Proteins co-purifying with Atg11-3GFP from phosphate-starved Saccharomyces cerevisiae

Atg11 is a scaffold subunit of the yeast Atg1 kinase complex that links the complex to selective autophagy receptors on cargo such as peroxisomes and mitochondria. Atg11 carrying three GFP tags was pulled down with anti-GFP from cells starved of phosphate for 8 hours and compared with GFP alone. Pho81 is an SPX-domain protein that senses phosphate-containing metabolites.

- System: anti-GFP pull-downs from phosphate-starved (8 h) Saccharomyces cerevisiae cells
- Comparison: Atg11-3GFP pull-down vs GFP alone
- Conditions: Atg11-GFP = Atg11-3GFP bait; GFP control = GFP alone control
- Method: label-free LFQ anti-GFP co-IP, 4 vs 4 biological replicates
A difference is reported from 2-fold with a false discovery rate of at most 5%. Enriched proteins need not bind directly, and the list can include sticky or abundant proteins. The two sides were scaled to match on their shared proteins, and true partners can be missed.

Of 1027 proteins compared, 45 were enriched.

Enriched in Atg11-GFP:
gene_name,protein_name,factor,q
ATG1,Serine/threonine-protein kinase ATG1,110-fold,3e-05
PHO81,Phosphate system positive regulatory protein PHO81,64-fold,2e-08
PET9,"ADP,ATP carrier protein 2",6.7-fold,0.02
ATG9,Autophagy-related protein 9,4.6-fold,0.02
SPF1,Endoplasmic reticulum transmembrane helix translocase,3.8-fold,0.02
ERG9,Squalene synthase ERG9,3.8-fold,0.03
ATP5,"ATP synthase subunit 5, mitochondrial",3.7-fold,0.03
ERG6,Sterol 24-C-methyltransferase ERG6,2.9-fold,0.03
SDH1,"Succinate dehydrogenase [ubiquinone] flavoprotein subunit, mitochondrial",2.8-fold,0.03
PMA1,Plasma membrane ATPase 1,2.8-fold,0.02
ERG1,Squalene epoxidase ERG1,2.7-fold,0.02
VPH1,"V-type proton ATPase subunit a, vacuolar isoform",2.4-fold,0.03
CBR1,NADH-cytochrome b5 reductase 1,2.3-fold,0.03
POR1,Non-selective voltage-gated ion channel 1,2.3-fold,0.03
ZRC1,Vacuolar zinc transporter ZRC1,2.3-fold,0.03
PET10,Protein PET10,2-fold,0.03

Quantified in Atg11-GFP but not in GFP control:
gene_name,name,replicates_detected
ATG11,Autophagy-related protein 11,4/4
ATG17,Autophagy-related protein 17,4/4
ATG31,Autophagy-related protein 31,4/4
ATG29,Autophagy-related protein 29,4/4
AAC1,"ADP,ATP carrier protein 1",4/4
GGC1,Mitochondrial GTP/GDP carrier protein 1,4/4
FSF1,Sideroflexin FSF1,4/4
SSO2,Protein SSO2,4/4
YME2,Mitochondrial escape protein 2,4/4
ALO1,"D-arabinono-1,4-lactone oxidase",4/4
COX15,Heme A synthase COX15,4/4
NDE2,"External NADH-ubiquinone oxidoreductase 2, mitochondrial",4/4
SCM4,Protein SCM4,4/4
TOM71,Protein TOM71,4/4
TGL1,Sterol esterase TGL1,4/4
GET2,Golgi to ER traffic protein 2,4/4
PCL6,PHO85 cyclin-6,4/4
MGR1,Mitochondrial inner membrane i-AAA protease supercomplex subunit MGR1,4/4
NFS1,"Cysteine desulfurase, mitochondrial",4/4
ERG27,3-keto-steroid reductase ERG27,4/4
ERG4,Delta(24(24(1)))-sterol reductase ERG4,4/4
ALE1,Lysophospholipid acyltransferase,4/4
LPD1,"Dihydrolipoyl dehydrogenase, mitochondrial",4/4
SEY1,Protein SEY1,4/4
CIR2,"Probable electron transfer flavoprotein-ubiquinone oxidoreductase, mitochondrial",4/4
YNR021W,UPF0674 endoplasmic reticulum membrane protein YNR021W,4/4
NUP53,Nucleoporin NUP53,4/4
HMG2,3-hydroxy-3-methylglutaryl-coenzyme A reductase 2,4/4
WBP1,Dolichyl-diphosphooligosaccharide--protein glycosyltransferase subunit WBP1,4/4

Of the proteins quantified in both sets, Atg1 and Pho81 are the most strongly enriched, roughly 100- and 60-fold, and Atg17, Atg29 and Atg31 were detected only with the Atg11 bait; Atg9 is also enriched. Many of the other enriched proteins are mitochondrial, ER, vacuolar or plasma membrane proteins (ADP/ATP carriers, ATP synthase, ergosterol enzymes, Pma1, Vph1). These membrane proteins likely reflect membranes co-purifying with Atg11 rather than direct binding.